Rattus norvegicus Astn1 Astrotactin 1

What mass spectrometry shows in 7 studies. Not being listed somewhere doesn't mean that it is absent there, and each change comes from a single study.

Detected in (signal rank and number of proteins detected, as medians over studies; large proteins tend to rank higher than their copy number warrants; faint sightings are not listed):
- hippocampus; #2100 of 6000 (2 studies, 1500 to 2800)
- frontal cortex; #2100 of 4800 (1 study)
- neurointermediate lobe of pituitary; #2600 of 7000 (1 study)
- brain; #2600 of 3900 (1 study)
- spinal cord; #4000 of 6900 (2 studies, 3800 to 4100)